dGMP

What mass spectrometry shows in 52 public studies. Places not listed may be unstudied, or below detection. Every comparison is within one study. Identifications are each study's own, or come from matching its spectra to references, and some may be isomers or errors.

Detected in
• blood plasma (Homo sapiens) — 3 studies
• feces (Homo sapiens) — 3 studies
• blood serum (Mus musculus) — 3 studies
• spleen (Mus musculus) — 3 studies
• xenograft tumor (Homo sapiens with Mus musculus) — 2 studies
• kidney (Mus musculus) — 2 studies
• liver (Mus musculus) — 2 studies
• cecal contents (Mus musculus) — 2 studies
• cultured cells (Saccharomyces cerevisiae) — 2 studies
• skeletal muscle (Bos taurus) — 1 study
• L1 larva (Caenorhabditis elegans) — 1 study
• RKO cells (Homo sapiens) — 1 study
• pancreas (Homo sapiens) — 1 study
• keratinocytes (Homo sapiens) — 1 study
• melanoma cells (Homo sapiens) — 1 study
• fibroblasts (Homo sapiens) — 1 study
• prostate (Homo sapiens) — 1 study
• cord blood plasma (Homo sapiens) — 1 study
• HOG cells (Homo sapiens) — 1 study
• ICC21 cells (Homo sapiens) — 1 study
• blood serum (Homo sapiens) — 1 study
• U2OS cells (Homo sapiens) — 1 study
• MIA PaCa-2 cells (Homo sapiens) — 1 study
• urine (Homo sapiens) — 1 study
• liver (Macaca fascicularis) — 1 study
• hepatic portal vein serum (Macaca fascicularis) — 1 study
• NIH-3T3 cells (Mus musculus) — 1 study
• blood plasma (Mus musculus) — 1 study
• kidney cortex (Mus musculus) — 1 study
• CD8+ T cells (Mus musculus) — 1 study
• blood serum (Mus musculus with Bacteroides thetaiotaomicron with Collinsella aerofaciens with Eubacterium rectale with Parabacteroides distasonis with Edwardsiella tarda) — 1 study
• blood serum (Mus musculus with Bacteroides thetaiotaomicron with Collinsella aerofaciens with Eubacterium rectale with Parabacteroides distasonis with Edwardsiella tarda with Clostridium sporogenes) — 1 study
• heart ventricle (Mus musculus) — 1 study
• feces (Mus musculus) — 1 study
• hematopoietic stem and progenitor cells (Mus musculus) — 1 study
• quadriceps muscle (Mus musculus) — 1 study
• stomach contents (Mus musculus) — 1 study
• proximal small intestine contents (Mus musculus) — 1 study
• mid small intestine contents (Mus musculus) — 1 study
• distal small intestine contents (Mus musculus) — 1 study
• heart (Mus musculus) — 1 study
• lung (Mus musculus) — 1 study
• skeletal muscle (Mus musculus) — 1 study
• rumen fluid (Ovis aries) — 1 study
• gill (Palaemon serratus) — 1 study
• hepatopancreas (Palaemon serratus) — 1 study
• gonad (Palaemon serratus) — 1 study
• cerebral cortex (Rattus norvegicus) — 1 study
• adult female worms (Schistosoma mansoni) — 1 study
• cultured cells (Trypanosoma brucei brucei) — 1 study
• feces (microbial community with Mus musculus) — 1 study
• cecal microbiota (microbial community) — 1 study

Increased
• amlodipine vs DMSO vehicle, in human A549 lung adenocarcinoma cells: 3.5× (n=12)
• breast cancer vs healthy control, in blood plasma of adult women: 1.9× (n=30)
• MIPS15 (1 µM, 5 h) vs DMSO, in cultured bloodstream-form Trypanosoma brucei brucei strain 427 cells: 1.8× (n=4)
• codY mutant vs wild type, 3 h, in Staphylococcus aureus UAMS-1 cells grown in TSB with 14 mM glucose: 3.3× (n=3)
• acute 5% CCl4 (single dose) vs olive oil control, in feces of mice: 10× (n=6)
• IDH1 R132H vs empty vector, both with DMSO, in human HOG oligodendroglioma cells expressing IDH1 R132H vs human HOG oligodendroglioma cells expressing empty vector: 1.9× (n=8)
• p38 gamma knockdown vs scrambled control, in human MDA-MB-231 breast cancer cells: 2.2× (n=10)

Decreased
• 0.15% MgSO4 vs 0.01% MgSO4, in biofilms of Escherichia coli grown for 72 h in CFA medium: 2.1× (n=5)
• 0.25% MgSO4 vs 0.01% MgSO4, in biofilms of Escherichia coli grown for 72 h in CFA medium: 2× (n=5)
• 0.40% MgSO4 vs 0.01% MgSO4, in biofilms of Escherichia coli grown for 72 h in CFA medium: 2.4× (n=5)
• 0.50% MgSO4 vs 0.01% MgSO4, in biofilms of Escherichia coli grown for 72 h in CFA medium: 2.5× (n=5)
• ischemia-reperfusion injury vs sham, in kidney of adult male C57BL/6 mice: 5.2× (n=4)
• old vs young mice, both injected with PBS, in kidney of male C57BL/6J mice: 1.5× (n=4)
• amoxicillin vs vehicle, in luminal contents of the mid small intestine of C57BL/6 mice: 16× (n=6)
• 9 Gy irradiation vs not irradiated, both iron-infused, in spleen of mice: 1.6× (n=5)
• 10 Gy irradiation vs not irradiated, both iron-infused, in spleen of mice: 2.4× (n=5)
• 11 Gy irradiation vs not irradiated, both iron-infused, in spleen of mice: 6.3× (n=5)
• old vs young mice, both injected with PBS, in spleen of male C57BL/6J mice: 2× (n=4)